# THUMPD3, tRNA (guanine(6)-N(2))-methyltransferase THUMP3, Bos taurus

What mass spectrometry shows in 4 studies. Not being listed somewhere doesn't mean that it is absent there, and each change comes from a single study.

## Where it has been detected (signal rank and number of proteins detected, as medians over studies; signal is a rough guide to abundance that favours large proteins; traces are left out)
* kidney; #2600 of 5200 (1 study)
* myoblasts; #2900 of 4800 (1 study)
* granulosa cells; #2700 of 4100 (1 study)

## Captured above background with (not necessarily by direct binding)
* immunoprecipitates from bovine testis; anti-alpha4s pull-down vs OX8 control antibody pull-down: 6.2× (n=4)